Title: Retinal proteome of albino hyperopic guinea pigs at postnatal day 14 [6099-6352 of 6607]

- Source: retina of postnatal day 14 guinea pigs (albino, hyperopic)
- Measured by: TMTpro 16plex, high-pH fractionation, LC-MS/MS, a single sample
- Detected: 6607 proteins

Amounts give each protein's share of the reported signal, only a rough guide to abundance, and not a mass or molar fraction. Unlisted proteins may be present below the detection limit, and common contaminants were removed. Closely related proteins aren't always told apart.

6099. ABHD17B (Hydrolase_4 domain-containing protein); 4.5 ppm
6100. PEX11G (Uncharacterized protein); 4.5 ppm
6101. Dtnb (Dystrobrevin); 4.5 ppm
6102. URI1 (Uncharacterized protein); 4.5 ppm
6103. CCDC174 (Uncharacterized protein); 4.4 ppm
6104. C6orf47 (Uncharacterized protein); 4.4 ppm
6105. EED (WD_REPEATS_REGION domain-containing protein); 4.4 ppm
6106. GALNT10 (Polypeptide N-acetylgalactosaminyltransferase); 4.4 ppm
6107. GNPTG (DMAP-interaction domain-containing protein); 4.4 ppm
6108. NTNG2 (Uncharacterized protein); 4.4 ppm
6109. RPUSD4 (PseudoU_synth_2 domain-containing protein); 4.4 ppm
6110. IRF9 (IRF tryptophan pentad repeat domain-containing protein); 4.4 ppm
6111. FAM133B (Family with sequence similarity 133 member B); 4.4 ppm
6112. A0A286XQZ9 (Lipocln_cytosolic_FA-bd_dom domain-containing protein); 4.4 ppm
6113. XIRP2 (Uncharacterized protein); 4.4 ppm
6114. TRMT6 (tRNA (adenine(58)-N(1))-methyltransferase non-catalytic subunit TRM6); 4.4 ppm
6115. NUPL2 (C3H1-type domain-containing protein); 4.4 ppm
6116. RBCK1 (Uncharacterized protein); 4.4 ppm
6117. MYO9B (Uncharacterized protein); 4.4 ppm
6118. KDM3A (JmjC domain-containing protein); 4.3 ppm
6119. C11orf74 (Intraflagellar transport associated protein); 4.3 ppm
6120. Zfand5 (Uncharacterized protein); 4.3 ppm
6121. SIN3B (HDAC_interact domain-containing protein); 4.3 ppm
6122. ACTN2 (Uncharacterized protein); 4.3 ppm
6123. PPM1D (PPM-type phosphatase domain-containing protein); 4.3 ppm
6124. MVB12A (Uncharacterized protein); 4.3 ppm
6125. LOC101788610 (F-box and leucine rich repeat protein 17); 4.3 ppm
6126. LIN9 (DIRP domain-containing protein); 4.3 ppm
6127. SEC22A (Longin domain-containing protein); 4.3 ppm
6128. LIG4 (DNA ligase); 4.3 ppm
6129. ABL1 (Tyrosine-protein kinase); 4.2 ppm
6130. LRIT2 (Ig-like domain-containing protein); 4.2 ppm
6131. NATD1 (N-acetyltransferase domain-containing protein); 4.2 ppm
6132. SUCO (SUN domain-containing protein); 4.2 ppm
6133. RGS11 (Regulator of G protein signaling 11); 4.2 ppm
6134. CDADC1 (Uncharacterized protein); 4.2 ppm
6135. VAV3 (Uncharacterized protein); 4.2 ppm
6136. GABRR1 (Uncharacterized protein); 4.2 ppm
6137. Eapp (Uncharacterized protein); 4.2 ppm
6138. THAP12 (THAP-type domain-containing protein); 4.2 ppm
6139. WDR6 (WD_REPEATS_REGION domain-containing protein); 4.2 ppm
6140. OGFR (OGFr_N domain-containing protein); 4.2 ppm
6141. TSR1 (Bms1-type G domain-containing protein); 4.2 ppm
6142. GDAP2 (Macro domain-containing protein); 4.2 ppm
6143. SESN3 (Uncharacterized protein); 4.2 ppm
6144. Ophn1 (Uncharacterized protein); 4.2 ppm
6145. ZSWIM8 (SWIM-type domain-containing protein); 4.1 ppm
6146. BMPR2 (Receptor protein serine/threonine kinase); 4.1 ppm
6147. SMARCA1 (SWI/SNF related, matrix associated, actin dependent regulator of chromatin, subfamily a, member 1); 4.1 ppm
6148. SLCO3A1 (Solute carrier organic anion transporter family member); 4.1 ppm
6149. CDK19 (Protein kinase domain-containing protein); 4.1 ppm
6150. CACNG4 (Voltage-dependent calcium channel gamma-5 subunit); 4.1 ppm
6151. AP5S1 (Uncharacterized protein); 4.1 ppm
6152. ANKRD29 (ANK_REP_REGION domain-containing protein); 4.1 ppm
6153. EML6 (EMAP like 6); 4.1 ppm
6154. CMPK2 (Thymidylate_kin domain-containing protein); 4.1 ppm
6155. PLSCR4 (Phospholipid scramblase); 4.1 ppm
6156. APBB1 (Uncharacterized protein); 4.1 ppm
6157. DDX28 (Uncharacterized protein); 4.1 ppm
6158. ZFYVE9 (Zinc finger FYVE domain-containing protein); 4.1 ppm
6159. POLE4 (CBFD_NFYB_HMF domain-containing protein); 4.1 ppm
6160. Myh2 (Uncharacterized protein); 4 ppm
6161. Polr2j (RNA_pol_L_2 domain-containing protein); 4 ppm
6162. PYROXD1 (Uncharacterized protein); 4 ppm
6163. IFT88 (Uncharacterized protein); 4 ppm
6164. ITGB1BP1 (PID domain-containing protein); 4 ppm
6165. APLF (Uncharacterized protein); 4 ppm
6166. GIGYF1 (GYF domain-containing protein); 4 ppm
6167. ZNF462 (Uncharacterized protein); 4 ppm
6168. POMT1 (Uncharacterized protein); 3.9 ppm
6169. AGAP2 (Uncharacterized protein); 3.9 ppm
6170. EEF2K (Eukaryotic elongation factor 2 kinase); 3.9 ppm
6171. BRD9 (Bromodomain containing 9); 3.9 ppm
6172. SH3GL3 (Uncharacterized protein); 3.9 ppm
6173. MTRR (Uncharacterized protein); 3.9 ppm
6174. MRPL9 (RIBOSOMAL_L9 domain-containing protein); 3.9 ppm
6175. PLEKHA3 (PH domain-containing protein); 3.9 ppm
6176. SQSTM1 (Uncharacterized protein); 3.9 ppm
6177. PAIP2B (PAM2 domain-containing protein); 3.9 ppm
6178. DOP1A (Dopey_N domain-containing protein); 3.9 ppm
6179. SACS (Uncharacterized protein); 3.9 ppm
6180. REPS2 (Uncharacterized protein); 3.9 ppm
6181. Slc25a21 (Mitochondrial 2-oxodicarboxylate carrier); 3.9 ppm
6182. PDF (Peptide deformylase); 3.9 ppm
6183. LSR (Lipolysis stimulated lipoprotein receptor); 3.9 ppm
6184. POMGNT2 (Fibronectin type-III domain-containing protein); 3.9 ppm
6185. SPIRE1 (KIND domain-containing protein); 3.9 ppm
6186. RERE (Uncharacterized protein); 3.9 ppm
6187. MRPL35 (Uncharacterized protein); 3.9 ppm
6188. CCNH (CYCLIN domain-containing protein); 3.8 ppm
6189. PEX16 (Peroxisomal membrane protein PEX16); 3.8 ppm
6190. PSME4 (Uncharacterized protein); 3.8 ppm
6191. HEATR5A (Uncharacterized protein); 3.8 ppm
6192. WDR31 (WD_REPEATS_REGION domain-containing protein); 3.8 ppm
6193. CDK17 (Protein kinase domain-containing protein); 3.8 ppm
6194. HPS3 (Uncharacterized protein); 3.8 ppm
6195. NFKBIA (ANK_REP_REGION domain-containing protein); 3.8 ppm
6196. VCPKMT (Uncharacterized protein); 3.8 ppm
6197. HYKK (APH domain-containing protein); 3.8 ppm
6198. SLC7A11 (Uncharacterized protein); 3.8 ppm
6199. ANKIB1 (RBR-type E3 ubiquitin transferase); 3.7 ppm
6200. AP4E1 (AP-4 complex subunit epsilon); 3.7 ppm
6201. IFI35 (Uncharacterized protein); 3.7 ppm
6202. RAB3D (Uncharacterized protein); 3.7 ppm
6203. MAF1 (Repressor of RNA polymerase III transcription MAF1); 3.7 ppm
6204. NSD1 (Histone-lysine N-methyltransferase); 3.7 ppm
6205. FAM184A (FAM184 domain-containing protein); 3.7 ppm
6206. USP40 (USP domain-containing protein); 3.7 ppm
6207. FUCA2 (Alpha-L-fucosidase); 3.7 ppm
6208. MED14 (Mediator of RNA polymerase II transcription subunit 14); 3.7 ppm
6209. SECISBP2L (Ribosomal_L7Ae domain-containing protein); 3.7 ppm
6210. RC3H1 (Uncharacterized protein); 3.7 ppm
6211. ITPRID2 (KRAP_IP3R_bind domain-containing protein); 3.7 ppm
6212. RPS6KC1 (Uncharacterized protein); 3.6 ppm
6213. LACTB (Uncharacterized protein); 3.6 ppm
6214. DPY19L3 (Uncharacterized protein); 3.6 ppm
6215. ARHGEF40 (Uncharacterized protein); 3.6 ppm
6216. CHRNA3 (Uncharacterized protein); 3.6 ppm
6217. TRAF6 (TNF receptor-associated factor); 3.6 ppm
6218. Dgcr6l (DiGeorge syndrome critical region gene 6); 3.6 ppm
6219. ESYT1 (Uncharacterized protein); 3.6 ppm
6220. MIER2 (Uncharacterized protein); 3.6 ppm
6221. PEX1 (Uncharacterized protein); 3.6 ppm
6222. MCM3 (DNA helicase); 3.6 ppm
6223. FAM219A (Uncharacterized protein); 3.6 ppm
6224. Utp14a (Uncharacterized protein); 3.6 ppm
6225. PM20D1 (M20_dimer domain-containing protein); 3.6 ppm
6226. CHD1 (Uncharacterized protein); 3.6 ppm
6227. WDR75 (Uncharacterized protein); 3.6 ppm
6228. NEK6 (Protein kinase domain-containing protein); 3.6 ppm
6229. VANGL2 (Vang-like protein); 3.6 ppm
6230. CERK (Ceramide kinase); 3.6 ppm
6231. DPYD (Dihydropyrimidine dehydrogenase); 3.6 ppm
6232. USP34 (Ubiquitin specific peptidase 34); 3.5 ppm
6233. MED21 (Mediator of RNA polymerase II transcription subunit 21); 3.5 ppm
6234. RAB34 (Uncharacterized protein); 3.5 ppm
6235. PLSCR3 (Phospholipid scramblase); 3.5 ppm
6236. GLE1 (Uncharacterized protein); 3.5 ppm
6237. PRRC2B (BAT2_N domain-containing protein); 3.5 ppm
6238. PEX6 (Uncharacterized protein); 3.5 ppm
6239. CRTC2 (Uncharacterized protein); 3.5 ppm
6240. POLR3F (DNA-directed RNA polymerase III subunit RPC6); 3.5 ppm
6241. GRID1 (Uncharacterized protein); 3.5 ppm
6242. TBC1D22B (Rab-GAP TBC domain-containing protein); 3.5 ppm
6243. REEP4 (Receptor expression-enhancing protein); 3.5 ppm
6244. NPHP4 (Nephrocystin 4); 3.4 ppm
6245. MYL2 (Uncharacterized protein); 3.4 ppm
6246. DIMT1 (rRNA adenine N(6)-methyltransferase); 3.4 ppm
6247. TCP11L2 (Uncharacterized protein); 3.4 ppm
6248. PHYKPL (Uncharacterized protein); 3.4 ppm
6249. MVD (Diphosphomevalonate decarboxylase); 3.4 ppm
6250. SPOUT1 (Uncharacterized protein); 3.4 ppm
6251. BHLHE22 (Basic helix-loop-helix family member e22); 3.4 ppm
6252. NCOA6 (Nucleic_acid_bd domain-containing protein); 3.4 ppm
6253. CHM (Rab proteins geranylgeranyltransferase component A); 3.4 ppm
6254. PTPRO (Uncharacterized protein); 3.4 ppm
6255. Fkbp15 (Peptidylprolyl isomerase); 3.4 ppm
6256. IFT57 (Uncharacterized protein); 3.4 ppm
6257. SEMA4G (Uncharacterized protein); 3.4 ppm
6258. NKRF (Uncharacterized protein); 3.4 ppm
6259. NLRX1 (NACHT domain-containing protein); 3.3 ppm
6260. SDS (PALP domain-containing protein); 3.3 ppm
6261. Serpinf1 (SERPIN domain-containing protein); 3.3 ppm
6262. SDC2 (Syndecan); 3.3 ppm
6263. MCRS1 (FHA domain-containing protein); 3.3 ppm
6264. USP33 (Ubiquitinyl hydrolase 1); 3.3 ppm
6265. TMEM215 (Uncharacterized protein); 3.3 ppm
6266. SLC25A25 (Uncharacterized protein); 3.3 ppm
6267. OSBPL5 (Oxysterol-binding protein); 3.3 ppm
6268. FBXL18 (F-box domain-containing protein); 3.2 ppm
6269. STK4 (Uncharacterized protein); 3.2 ppm
6270. ATXN7L3 (Ataxin-7-like protein 3); 3.2 ppm
6271. CEBPZ (CBF domain-containing protein); 3.2 ppm
6272. SLC29A2 (Uncharacterized protein); 3.2 ppm
6273. GPC1 (Uncharacterized protein); 3.2 ppm
6274. SLC9B2 (Na_H_Exchanger domain-containing protein); 3.2 ppm
6275. CLUAP1 (Uncharacterized protein); 3.2 ppm
6276. MPND (MPN domain-containing protein); 3.2 ppm
6277. CACNA1I (Voltage-dependent T-type calcium channel subunit alpha); 3.2 ppm
6278. PYCR1 (Pyrroline-5-carboxylate reductase); 3.2 ppm
6279. Senp3 (ULP_PROTEASE domain-containing protein); 3.2 ppm
6280. HEATR1 (BP28CT domain-containing protein); 3.2 ppm
6281. USP6NL (Rab-GAP TBC domain-containing protein); 3.1 ppm
6282. DGKG (Diacylglycerol kinase); 3.1 ppm
6283. POLRMT (DNA-directed RNA polymerase); 3.1 ppm
6284. SLC4A3 (Anion exchange protein); 3.1 ppm
6285. GEMIN6 (Uncharacterized protein); 3.1 ppm
6286. B4GAT1 (Uncharacterized protein); 3.1 ppm
6287. MRPL10 (Uncharacterized protein); 3.1 ppm
6288. USP16 (Ubiquitin carboxyl-terminal hydrolase 16); 3.1 ppm
6289. LMBRD1 (LMBR1 domain containing 1); 3.1 ppm
6290. LONP2 (Lon protease homolog 2, peroxisomal); 3.1 ppm
6291. LOC100722818 (Cytochrome P450); 3.1 ppm
6292. FSTL5 (Uncharacterized protein); 3.1 ppm
6293. FRMD3 (FERM domain-containing protein); 3.1 ppm
6294. HECA (Headcase domain-containing protein); 3.1 ppm
6295. SNX21 (PX domain-containing protein); 3 ppm
6296. FRMPD1 (FERM and PDZ domain containing 1); 3 ppm
6297. PHLDA1 (PH domain-containing protein); 3 ppm
6298. CNGB3 (Cyclic nucleotide-binding domain-containing protein); 3 ppm
6299. PDP2 (PPM-type phosphatase domain-containing protein); 3 ppm
6300. SLC6A15 (Transporter); 3 ppm
6301. FUT11 (Alpha-(1,3)-fucosyltransferase); 3 ppm
6302. DBT (Dihydrolipoamide acetyltransferase component of pyruvate dehydrogenase complex); 2.9 ppm
6303. MTERF2 (Uncharacterized protein); 2.9 ppm
6304. ARHGAP39 (Uncharacterized protein); 2.9 ppm
6305. TUBGCP6 (Uncharacterized protein); 2.9 ppm
6306. SALL2 (Uncharacterized protein); 2.9 ppm
6307. TASOR (Transcription activation suppressor); 2.9 ppm
6308. TBC1D12 (Rab-GAP TBC domain-containing protein); 2.9 ppm
6309. REXO1 (Exonuclease domain-containing protein); 2.9 ppm
6310. TIMELESS (Uncharacterized protein); 2.8 ppm
6311. EXTL3 (Uncharacterized protein); 2.8 ppm
6312. PLXDC2 (PSI domain-containing protein); 2.8 ppm
6313. SUZ12 (VEFS-Box domain-containing protein); 2.8 ppm
6314. CDC37L1 (CDC37_M domain-containing protein); 2.8 ppm
6315. GLT8D1 (Uncharacterized protein); 2.8 ppm
6316. Ganc (Gal_mutarotas_2 domain-containing protein); 2.8 ppm
6317. NABP2 (OB domain-containing protein); 2.8 ppm
6318. FGFR1OP (LisH domain-containing protein); 2.8 ppm
6319. CCNT2 (Uncharacterized protein); 2.8 ppm
6320. ACTR8 (Actin-related protein 8); 2.8 ppm
6321. SLC2A5 (MFS domain-containing protein); 2.8 ppm
6322. GRIN2B (Glutamate ionotropic receptor NMDA type subunit 2B); 2.8 ppm
6323. NIP7 (60S ribosome subunit biogenesis protein NIP7 homolog); 2.8 ppm
6324. CCDC71 (Uncharacterized protein); 2.8 ppm
6325. VGF (Uncharacterized protein); 2.8 ppm
6326. A0A481WVH7 (Sirtuin 6); 2.7 ppm
6327. CUL7 (Uncharacterized protein); 2.7 ppm
6328. ULK1 (Protein kinase domain-containing protein); 2.7 ppm
6329. TDP2 (Endo/exonuclease/phosphatase domain-containing protein); 2.7 ppm
6330. AP5B1 (Uncharacterized protein); 2.7 ppm
6331. PLXNC1 (Sema domain-containing protein); 2.7 ppm
6332. INSYN2 (Inhibitory synaptic factor 2A); 2.7 ppm
6333. GRID2 (Glutamate ionotropic receptor delta type subunit 2); 2.7 ppm
6334. CELSR2 (Uncharacterized protein); 2.7 ppm
6335. LOC101789248 (Peptidase_M41 domain-containing protein); 2.7 ppm
6336. ADAL (A_deaminase domain-containing protein); 2.7 ppm
6337. SLIT2 (Slit guidance ligand 2); 2.7 ppm
6338. KIT (Mast/stem cell growth factor receptor); 2.7 ppm
6339. PGLYRP2 (Uncharacterized protein); 2.7 ppm
6340. ZNF362 (Uncharacterized protein); 2.7 ppm
6341. HEATR6 (DUF4042 domain-containing protein); 2.7 ppm
6342. GRM1 (G_PROTEIN_RECEP_F3_4 domain-containing protein); 2.7 ppm
6343. COMMD1 (COMM domain-containing protein); 2.7 ppm
6344. GIT2 (Uncharacterized protein); 2.7 ppm
6345. UNC13B (Uncharacterized protein); 2.7 ppm
6346. UTP4 (WD_REPEATS_REGION domain-containing protein); 2.7 ppm
6347. EIF2AK3 (Protein kinase domain-containing protein); 2.6 ppm
6348. TMEM108 (Uncharacterized protein); 2.6 ppm
6349. NME6 (NDK domain-containing protein); 2.6 ppm
6350. SIX3 (SIX homeobox 3); 2.6 ppm
6351. STAT2 (Signal transducer and activator of transcription); 2.6 ppm
6352. KMT2C (Histone-lysine N-methyltransferase); 2.6 ppm